ENB1, Siderophore iron transporter ENB1 in Saccharomyces cerevisiae

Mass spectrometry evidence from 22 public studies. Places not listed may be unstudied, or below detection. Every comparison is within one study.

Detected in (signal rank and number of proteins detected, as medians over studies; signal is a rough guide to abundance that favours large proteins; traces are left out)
• cultured cells [rank 2200 of 3800 (16 studies, middle half 1300 to 2600)]

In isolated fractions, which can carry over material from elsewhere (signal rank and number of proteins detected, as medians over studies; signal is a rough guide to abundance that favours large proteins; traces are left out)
• cultured cells, ER membranes, Rtn1 immunoisolation [rank 280 of 2300 (1 study)]
• cultured cells, ER membranes, Elo3 immunoisolation [rank 330 of 2100 (1 study)]
• cultured cells, 6,000 g pellet [rank 570 of 4000 (1 study)]
• cultured cells, 12,000 g pellet [rank 630 of 3600 (1 study)]
• cultured cells, chromatin [rank 740 of 4600 (1 study)]
• cultured cells, carbonate-washed membranes [rank 640 of 2900 (1 study)]
• cultured cells, 3,000 g pellet [rank 790 of 3900 (1 study)]

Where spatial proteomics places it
• plasma membrane (UniProt gives endosome membrane) [yeast cells]

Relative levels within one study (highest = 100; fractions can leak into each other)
• fractions of cultured cells: ER membranes, Rtn1 immunoisolation 100, carbonate-washed membranes 96, crude membranes 43, whole 19
• fractions of cultured cells: 6,000 g pellet 100, 3,000 g pellet 81, 12,000 g pellet 45, 1,000 g pellet 38

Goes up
• soluble fraction of Saccharomyces cerevisiae cultures | 46 °C for 10 min vs 25 °C | 20× (n=3)
• soluble fraction of Saccharomyces cerevisiae cultures | 46 °C for 30 min vs 25 °C | 25× (n=3)
• Saccharomyces cerevisiae chemostat cultures at dilution rate 0.2 per hour | nitrogen limitation (C/N 50) vs carbon limitation | 1.7× (n=2)
• whole-cell homogenate of Saccharomyces cerevisiae (strain SSY122) cells grown in SCD medium | 8 mM DTT (2 h) vs untreated | 24× (n=3)

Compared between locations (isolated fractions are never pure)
• Saccharomyces cerevisiae cells expressing Elo3 bait grown in SCD complete medium | Elo3-isolated ER membranes vs whole cell lysate | 13× higher (n=3)
• Saccharomyces cerevisiae cells expressing Rtn1 bait grown in SCD complete medium | Rtn1-isolated ER membranes vs whole cell lysate | 13× higher (n=3)

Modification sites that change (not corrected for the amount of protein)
• S16 phosphorylation (Q08299): Saccharomyces cerevisiae cells grown in SD medium | heat shock vs exponential growth, both untreated | 7.1× higher (n=3)
• S16 phosphorylation (Q08299): Saccharomyces cerevisiae wild-type cells grown in synthetic dextrose complete medium | nitrogen starvation vs exponential growth, wild type | 1.8× lower (n=6)
• S16 phosphorylation (Q08299): Saccharomyces cerevisiae BY4741 cells | starvation vs exponential growth | 3× lower (n=2)
• S21 phosphorylation (Q08299): Saccharomyces cerevisiae BY4741 cells | starvation vs exponential growth | 8.2× lower (n=2)
• S7 phosphorylation (Q08299): Saccharomyces cerevisiae cells grown in SD medium | 8 days of starvation vs exponential growth, both untreated | 2.9× lower (n=3)
• S7 phosphorylation (Q08299): Saccharomyces cerevisiae wild-type cells grown in synthetic dextrose complete medium | nitrogen starvation vs exponential growth, wild type | 6.3× higher (n=6)
• T17 phosphorylation (Q08299): Saccharomyces cerevisiae cells grown in SD medium | 8 days of starvation vs exponential growth, both untreated | 6× lower (n=3)
• T17 phosphorylation (Q08299): Saccharomyces cerevisiae cells grown in SD medium | heat shock vs exponential growth, both untreated | 2.1× lower (n=3)
• T17 phosphorylation (Q08299): Saccharomyces cerevisiae BY4741 cells | starvation vs exponential growth | 7.5× lower (n=2)
• T24 phosphorylation (Q08299): Saccharomyces cerevisiae wild-type cells grown in synthetic dextrose complete medium | nitrogen starvation vs exponential growth, wild type | 3.1× lower (n=6)
• T4 phosphorylation (Q08299): Saccharomyces cerevisiae wild-type cells grown in synthetic dextrose complete medium | nitrogen starvation vs exponential growth, wild type | 2.7× higher (n=6)
• T4 phosphorylation (Q08299): Saccharomyces cerevisiae BY4741 cells | starvation vs exponential growth | quantified only in Exponential (n=2)